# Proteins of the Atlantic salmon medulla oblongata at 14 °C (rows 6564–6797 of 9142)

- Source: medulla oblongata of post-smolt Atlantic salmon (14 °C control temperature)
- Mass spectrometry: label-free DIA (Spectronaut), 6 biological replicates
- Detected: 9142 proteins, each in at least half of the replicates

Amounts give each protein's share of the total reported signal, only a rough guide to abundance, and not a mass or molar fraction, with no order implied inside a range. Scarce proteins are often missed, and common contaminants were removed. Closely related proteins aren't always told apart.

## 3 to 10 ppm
adss1b (Adenylosuccinate synthetase isozyme 1 B) [B5DGM3]; AMBP (Protein AMBP) [B5XD04]; clpb (Caseinolytic peptidase B protein homolog) [A0A1S3T2B5]; cnnm2 (Metal transporter) [A0A1S3Q100]; cpsf4 (Cleavage and polyadenylation specificity factor subunit 4) [A0A1S3QL69]; CTBL1 (Beta-catenin-like protein 1) [B5X4Y0]; DYR (dihydrofolate reductase) [B5XG28]; eif6 (Eukaryotic translation initiation factor 6) [A0A1S3P1G5]; elfn1 (Protein ELFN1) [A0A1S3R9J9]; EXOS4 (Exosome complex exonuclease RRP41) [B5X813]; F1142 (FAM114A2) [C0HBG7]; fam160b1 (Protein FAM160B1) [A0A1S3N498]; fam73b (Protein FAM73B isoform X1) [A0A1S3M175].
galk1 (Galactokinase isoform X1) [A0A1S3NDT8]; gatsl3 (GATS-like protein 3) [A0A1S3PGH8]; GCP2 (Gamma-tubulin complex component) [C0H8R2]; golga4 (Golgin subfamily A member 4 isoform X1) [A0A1S3Q686]; gpam (Glycerol-3-phosphate acyltransferase 1, mitochondrial) [A0A1S3NG46]; gripap1 (GRIP1-associated protein 1 isoform X1) [A0A1S3LGT2]; gucy1a2 (guanylate cyclase) [A0A1S3T248]; hectd1 (E3 ubiquitin-protein ligase) [A0A1S3RD59]; hlcs (Biotin--protein ligase isoform X1) [A0A1S3LP74]; ISOC2 (Isochorismatase domain-containing protein 2, mitochondrial) [B5X7K1]; KDEL2 (KDEL motif-containing protein 2) [B5X4E9]; LOC100136478 (Alpha-amylase) [A0SEG1]; LOC100286610 (Eukaryotic translation initiation factor 3 subunit C) [A0A1S3NHU9].
LOC100380712 (Signal recognition particle receptor subunit alpha) [A0A1S3T0M4]; LOC100380868 (RNA uridylyltransferase) [A0A1S3M6Z9]; LOC106560416 (Ubiquitin carboxyl-terminal hydrolase CYLD-like) [A0A1S3KJL4]; LOC106560764 (Diacylglycerol kinase) [A0A1S3KLH2]; LOC106561101 (Aggrecan core protein-like isoform X1) [A0A1S3KPG4]; LOC106561189 (FERM domain-containing protein 4A-like isoform X1) [A0A1S3KPU8]; LOC106561218 (Synaptotagmin) [A0A1S3KP07]; LOC106561234 (C-Jun-amino-terminal kinase-interacting protein 2-like isoform X1) [A0A1S3KP25]; LOC106561490 (Paired box protein Pax-6-like isoform X1) [A0A1S3KQT3]; LOC106561903 (Transporter) [A0A1S3KTT1]; LOC106561915 (Katanin p80 WD40 repeat-containing subunit B1) [A0A1S3KTX6]; LOC106562229 (Tumor necrosis factor receptor type 1-associated DEATH domain protein) [A0A1S3KUZ1]; LOC106562318 (Nucleobindin-2-like isoform X1) [A0A1S3KWC4].
LOC106562352 (Lysine-specific histone demethylase) [A0A1S3KVI8]; LOC106562367 (Tubby-like protein) [A0A1S3KVF4]; LOC106562949 (Torsin) [A0A1S3KY86]; LOC106563031 (Ceramide transfer protein) [A0A1S3KYB1]; LOC106563118 (Calcium/calmodulin-dependent protein kinase kinase 2-like isoform X1) [A0A1S3KZ15]; LOC106563640 (Defense protein Hdd11) [A0A1S3L1T4]; LOC106563851 (Sister chromatid cohesion protein PDS5 homolog B-like) [A0A1S3L347]; LOC106563852 (Protein furry homolog) [A0A1S3L2P9]; LOC106564391 (Sulfurtransferase) [A0A1S3L572]; LOC106564838 (Inositol polyphosphate 5-phosphatase K-like) [A0A1S3L7G6]; LOC106565337 (Double-stranded RNA-binding protein Staufen homolog 1-like isoform X1) [A0A1S3LAE9]; LOC106565433 (Leucine-rich repeat flightless-interacting protein 1-like isoform X1) [A0A1S3LC34]; LOC106565886 (Heterochromatin protein 1-binding protein 3-like) [A0A1S3LER8].
LOC106566013 (diphosphoinositol-polyphosphate diphosphatase) [A0A1S3LEL7]; LOC106566056 (Importin-9) [A0A1S3LEF4]; LOC106566308 (Transcription elongation factor) [A0A1S3LFH1]; LOC106566363 (Adenosylhomocysteinase) [A0A1S3LFQ0]; LOC106566670 (Dedicator of cytokinesis protein 3-like isoform X1) [A0A1S3LHH5]; LOC106566971 (Far upstream element-binding protein 3-like isoform X1) [A0A1S3LJL1]; LOC106567020 (non-specific serine/threonine protein kinase) [A0A1S3LKA1]; LOC106567098 (Alpha-tocopherol transfer protein-like isoform X1) [A0A1S3LLS3]; LOC106567251 (Rap1 GTPase-activating protein 1-like isoform X5) [A0A1S3LLD8]; LOC106567581 (Protein LAP2-like isoform X1) [A0A1S3LNL4]; LOC106567797 (Rho guanine nucleotide exchange factor 9) [A0A1S3LQZ8]; LOC106568014 (Zinc finger protein 346-like isoform X1) [A0A1S3LRH7]; LOC106568183 (Netrin receptor UNC5) [A0A1S3LSB7].
LOC106568185 (PDZ and LIM domain protein 5-like isoform X1) [A0A1S3LSH1]; LOC106568602 (Disabled homolog 2-interacting protein-like isoform X1) [A0A1S3LVC5]; LOC106569067 (Laminin subunit gamma-1-like) [A0A1S3LWZ1]; LOC106569298 (Disabled homolog 1-like isoform X1) [A0A1S3LYN4]; LOC106569607 (Epidermal growth factor receptor substrate 15-like 1 isoform X1) [A0A1S3M0A1]; LOC106569790 (GPI-anchor transamidase) [A0A1S3M106]; LOC106569797 (Sodium channel protein) [A0A1S3NI73]; LOC106570056 (Helicase SKI2W-like isoform X1) [A0A1S3M2K9]; LOC106570193 (Rho guanine nucleotide exchange factor 2-like isoform X1) [A0A1S3M470]; LOC106570369 (Protein GPR107-like) [A0A1S3M4U8]; LOC106570460 (Collagen alpha-2(I) chain isoform X1) [A0A1S3M538]; LOC106571050 (YLP motif-containing protein 1-like) [A0A1S3M7W7]; LOC106571394 (Plasminogen) [A0A1S3MAB2].
LOC106572599 (SAP domain-containing ribonucleoprotein-like isoform X1) [A0A1S3MH49]; LOC106572805 (Copine-5-like) [A0A1S3MI50]; LOC106572806 (Filaggrin-2-like) [A0A1S3MHT7]; LOC106572974 (CaM kinase-like vesicle-associated protein) [A0A1S3MJJ7]; LOC106573059 (Calcium/calmodulin-dependent protein kinase type 1D-like isoform X1) [A0A1S3MK26]; LOC106574204 (Complement C1r-A subcomponent-like isoform X1) [A0A1S3MQ47]; LOC106574260 (CLIP-associating protein 1-like isoform X1) [A0A1S3MQJ4]; LOC106574515 (UDP-glucose:glycoprotein glucosyltransferase 1-like isoform X1) [A0A1S3MRZ4]; LOC106574526 (Alpha-1,3/1,6-mannosyltransferase ALG2) [A0A1S3MRS9]; LOC106574540 (Vang-like protein) [A0A1S3MS05]; LOC106574783 (Leucine-rich repeat flightless-interacting protein 2-like isoform X1) [A0A1S3MTA5]; LOC106576176 (Protein SCO2 homolog, mitochondrial-like) [A0A1S3MZG1]; LOC106576351 (Golgin subfamily B member 1-like isoform X1) [A0A1S3N0I8].
LOC106576825 (Phosphatidylinositide phosphatase SAC2-like) [A0A1S3N3X9]; LOC106577493 (VPS10 domain-containing receptor SorCS2-like isoform X1) [A0A1S3N6H7]; LOC106577505 (Apolipoprotein A-IV-like) [A0A1S3N6W3]; LOC106578544 (Neuropilin) [A0A1S3NBW8]; LOC106578778 (Spastin-like isoform X1) [A0A1S3ND64]; LOC106578837 (CB1 cannabinoid receptor-interacting protein 1) [A0A1S3NDI3]; LOC106578867 (WD repeat domain phosphoinositide-interacting protein 3-like) [A0A1S3NEB5]; LOC106579059 (Protein ADP-ribosylarginine hydrolase-like) [A0A1S3NFJ7]; LOC106579949 (Citron Rho-interacting kinase-like isoform X1) [A0A1S3NKA7]; LOC106580094 (Heterogeneous nuclear ribonucleoprotein K) [A0A1S3NLY6]; LOC106580148 (Protein FAM172A-like isoform X1) [A0A1S3NM96]; LOC106580373 (Probable E3 ubiquitin-protein ligase HECTD4 isoform X1) [A0A1S3NN26]; LOC106581027 (Breast carcinoma-amplified sequence 3-like) [A0A1S3NRX2].
LOC106581163 (RNA polymerase II-associated factor 1 homolog) [A0A1S3NTC8]; LOC106581194 (5'-nucleotidase) [A0A1S3NTI7]; LOC106581560 (Fibronectin type-III domain-containing protein 3A-like) [A0A1S3NUS4]; LOC106581983 (Cytoplasmic protein) [A0A1S3NXU1]; LOC106582019 (Guanine nucleotide exchange factor DBS-like isoform X1) [A0A1S3NXN0]; LOC106582151 (WD repeat-containing protein mio-like) [A0A1S3NYF5]; LOC106582185 (GRIP and coiled-coil domain-containing protein 2-like isoform X2) [A0A1S3NYY3]; LOC106582315 (Coenzyme Q-binding protein COQ10 homolog B, mitochondrial-like) [A0A1S3NZF1]; LOC106582972 (4'-phosphopantetheine phosphatase) [A0A1S3P3G3]; LOC106582986 (receptor protein-tyrosine kinase) [A0A1S3P3J4]; LOC106583186 (Metabotropic glutamate receptor 3) [A0A1S3P4S7]; LOC106583936 (Ataxin-2-like protein) [A0A1S3P8Z5]; LOC106584500 (Protein MON2 homolog) [A0A1S3PCN3].
LOC106585218 (Calmodulin-regulated spectrin-associated protein 1-B-like isoform X1) [A0A1S3PGC8]; LOC106585518 (Coiled-coil domain-containing protein 92-like) [A0A1S3PI32]; LOC106585527 (RIMS-binding protein 2-like) [A0A1S3PIU7]; LOC106585834 (Perforin-1-like) [A0A1S3PJZ6]; LOC106586062 (Collagen alpha-1(XVIII) chain-like isoform X1) [A0A1S3PL21]; LOC106587266 (Cytoplasmic tRNA 2-thiolation protein 2) [A0A1S3PTK2]; LOC106587472 (Nuclear pore complex protein Nup133-like) [A0A1S3PVX4]; LOC106587603 (Protein unc-13 homolog C-like) [A0A1S3PVB0]; LOC106587953 (RBR-type E3 ubiquitin transferase) [A0A1S3PWL3]; LOC106588237 (Sodium channel subunit beta-1-like) [A0A1S3PXV1]; LOC106588322 (Guanylate cyclase) [A0A1S3PY71]; LOC106588509 (Double-strand-break repair protein rad21 homolog) [A0A1S3Q0V6]; LOC106588899 (Uncharacterized protein si:ch211-13c6.2 isoform X1) [A0A1S3Q3D4].
LOC106589632 (Collagen alpha-1(I) chain-like) [A0A1S3Q7E3]; LOC106589781 (Exportin-5-like) [A0A1S3Q6I5]; LOC106589799 (Ras-related protein Rab-23-like) [A0A1S3Q6T4]; LOC106591766 (Synaptopodin-like) [A0A1S3QG84]; LOC106591944 (Secretogranin-2-like) [A0A1S3QFA9]; LOC106592319 (Low-density lipoprotein receptor-related protein 1-like) [A0A1S3QH67]; LOC106592356 (Metabotropic glutamate receptor 5-like) [A0A1S3QGR2]; LOC106592685 (E3 ubiquitin-protein ligase TRAF6) [A0A1S3QHJ3]; LOC106593509 (DOMON domain-containing protein FRRS1L-like) [A0A1S3QJX2]; LOC106596082 (Casein kinase I isoform delta-like) [A0A1S3QT57]; LOC106596399 (Protocadherin gamma-C5-like) [A0A1S3QSW8]; LOC106598456 (SH3-containing GRB2-like protein 3-interacting protein 1 isoform X1) [A0A1S3QZC6]; LOC106599520 (Long-chain-fatty-acid--CoA ligase 3-like) [A0A1S3R1P3].
LOC106599747 (RanBP-type and C3HC4-type zinc finger-containing protein 1-like isoform X1) [A0A1S3R3U5]; LOC106599937 (C2H2-type domain-containing protein) [A0A1S3R4U1]; LOC106600060 (Golgi reassembly-stacking protein 2-like) [A0A1S3R3D2]; LOC106601113 (Ubiquitin domain-containing protein UBFD1-like isoform X1) [A0A1S3R9V0]; LOC106601192 (Nuclear factor 1) [A0A1S3R946]; LOC106601484 (Forkhead box protein K2-like isoform X1) [A0A1S3RBF4]; LOC106601607 (STE20-related kinase adapter protein alpha-like isoform X1) [A0A1S3S303]; LOC106601739 (Luc7-like protein 3) [A0A1S3RCT0]; LOC106602080 (Smith-Magenis syndrome chromosomal region candidate gene 8 protein-like) [A0A1S3RD13]; LOC106602151 (UPF0462 protein C4orf33 homolog) [A0A1S3RE09]; LOC106604666 (FACT complex subunit SSRP1) [C0HB78]; LOC106604750 (Ensconsin-like isoform X1) [A0A1S3RSC8]; LOC106604779 (Solute carrier family 25 member 51-like) [A0A1S3RSN0].
LOC106605164 (DNA repair protein XRCC1-like) [A0A1S3RUN9]; LOC106605344 (Uncharacterized protein LOC106605344 isoform X1) [A0A1S3RVM4]; LOC106606157 (Lysophosphatidylcholine acyltransferase 1-like) [A0A1S3RZZ0]; LOC106606431 (Metalloproteinase inhibitor 2-like) [B5XCZ1]; LOC106606609 (Mitochondrial thiamine pyrophosphate carrier-like) [A0A1S3S1X4]; LOC106607755 (protein-tyrosine-phosphatase) [A0A1S3S851]; LOC106608236 (SNW domain-containing protein 1) [A0A1S3SB33]; LOC106608275 (Zinc finger CCCH domain-containing protein 14) [A0A1S3SB89]; LOC106608355 (28S ribosomal protein S5, mitochondrial-like) [A0A1S3SBL2]; LOC106608446 (Protein canopy homolog 3-like) [A0A1S3SC02]; LOC106608644 (DENN domain-containing protein 4C-like isoform X1) [A0A1S3SCX8]; LOC106608863 (Fatty-acid amide hydrolase 2-A-like) [A0A1S3SDV0]; LOC106608870 (UPF0687 protein C20orf27 homolog) [A0A1S3SDW3].
LOC106609203 (Metabotropic glutamate receptor 8-like isoform X1) [A0A1S3SFT2]; LOC106609561 (Protein kinase C and casein kinase substrate in neurons protein 2-like) [A0A1S3SI04]; LOC106610209 (SWI/SNF-related matrix-associated actin-dependent regulator of chromatin subfamily A member 5-like) [A0A1S3SKL5]; LOC106610255 (Coronin) [A0A1S3SKU9]; LOC106610650 (Vacuolar protein-sorting-associated protein 25) [A0A1S3SML0]; LOC106610714 (Kinesin-like protein KIF13B isoform X1) [A0A1S3SMX4]; LOC106610747 (Nuclear receptor-binding protein-like isoform X1) [A0A1S3SN30]; LOC106611008 (Protein Z-dependent protease inhibitor-like) [A0A1S3SPJ9]; LOC106611026 (Calcium permeable stress-gated cation channel 1-like isoform X1) [A0A1S3SPN5]; LOC106611755 (Acidic fibroblast growth factor intracellular-binding protein-like) [A0A1S3STU9]; LOC106611851 (Protocadherin gamma-C5-like isoform X1) [A0A1S3SUB2]; LOC106612088 (EH domain-containing protein 1-like) [A0A1S3SVN9]; LOC106612559 (Sortilin-related receptor) [A0A1S3SY65].
LOC106612568 (Arf-GAP domain and FG repeat-containing protein 1-like isoform X1) [A0A1S3SYA0]; LOC106612605 (Glutamate--cysteine ligase) [A0A1S3SYI0]; LOC106612885 (Olfactory marker protein-like) [A0A1S3T071]; LOC106613135 (receptor protein-tyrosine kinase) [A0A1S3T1V0]; LOC106613323 (Signal recognition particle receptor subunit beta) [A0A1S3T2U5]; LOC106613866 (Glypican-5-like) [A0A1S3T627]; LOC106613885 (methylcrotonoyl-CoA carboxylase) [A0A1S3T662]; lrrfip2 (Leucine-rich repeat flightless-interacting protein 2 isoform X1) [A0A1S3N404]; MED18 (Mediator of RNA polymerase II transcription subunit 18) [B5X674]; mkk6b (MAPK kinase 6b) [B5SU14]; MMAC (Cyanocobalamin reductase / alkylcobalamin dealkylase) [B5XB58]; MPRD (Cation-dependent mannose-6-phosphate receptor) [B5X109]; mrpl16 (39S ribosomal protein L16, mitochondrial) [B9ENK7].
mta (Metallothionein A) [P68504]; nme3 (Nucleoside diphosphate kinase) [A0A1S3R5J6]; nploc4 (Nuclear protein localization protein 4 homolog) [A0A1S3SUS7]; nt5e (5'-nucleotidase) [A0A1S3M957]; NUDC1 (NudC domain-containing protein 1) [B5X3U3]; nup153 (Nuclear pore complex protein Nup153 isoform X1) [A0A1S3M594]; nup205 (Nuclear pore complex protein Nup205) [A0A1S3MJL5]; ostf1 (Osteoclast-stimulating factor 1 isoform X1) [B5X958]; ovca2 (Esterase OVCA2) [A0A1S3L2G5]; PLCG (1-acyl-sn-glycerol-3-phosphate acyltransferase eta) [B5X2J7]; PRP4 (U4/U6 small nuclear ribonucleoprotein Prp4) [B5X168]; pus7 (Pseudouridylate synthase 7 homolog isoform X1) [A0A1S3KLS3]; RAB31 (Ras-related protein Rab-31) [C0H9G4].
rbm12 (RNA-binding protein 12) [A0A1S3P153]; RM14 (39S ribosomal protein L14, mitochondrial) [B5XBV7]; rpl17 (60S ribosomal protein L17) [B5DGH7]; rrbp1 (Ribosome-binding protein 1 isoform X1) [A0A1S3L7Z5]; RT18B (28S ribosomal protein S18b, mitochondrial) [B5X7Q8]; RU1C (U1 small nuclear ribonucleoprotein C) [B5XBE7]; S10A5 (Protein S100-A5-like) [B5XGM0]; s10ag (Protein S100-A16-like) [M4V3J1]; scfd2 (Sec1 family domain-containing protein 2) [A0A1S3PA72]; SELS (Selenoprotein S) [B5X968]; setd7 ([histone H3]-lysine(4) N-methyltransferase) [A0A1S3RTC6]; shank3 (SH3 and multiple ankyrin repeat domains protein 3) [A0A1S3KPA9]; slc27a6 (Long-chain fatty acid transport protein 6) [A0A1S3MCJ4].
ssu72l (RNA polymerase II subunit A C-terminal domain phosphatase SSU72) [B5DG63]; STK16 (Serine/threonine-protein kinase 16) [B5X278]; syne1 (Nesprin-1 isoform X1) [A0A1S3S9T0]; tbc1d23 (TBC1 domain family member 23) [A0A1S3MPQ0]; thsd7a (Thrombospondin type-1 domain-containing protein 7A) [A0A1S3RW23]; tmem223 (Transmembrane protein 223) [A0A1S3L139]; tmtc3 (dolichyl-phosphate-mannose--protein mannosyltransferase) [A0A1S3KS47]; trim67 (Tripartite motif-containing protein 67) [A0A1S3S8H3]; tsen34 (tRNA-splicing endonuclease subunit Sen34) [A0A1S3NPQ6]; ubl7 (Ubiquitin-like 7 isoform X2) [A0A1S3PT82]; vars2 (Valine--tRNA ligase) [A0A1S3Q2K4]; washc3 (WASH complex subunit 3) [B5X3I1]; wdr91 (WD repeat-containing protein 91) [A0A1S3LUE1].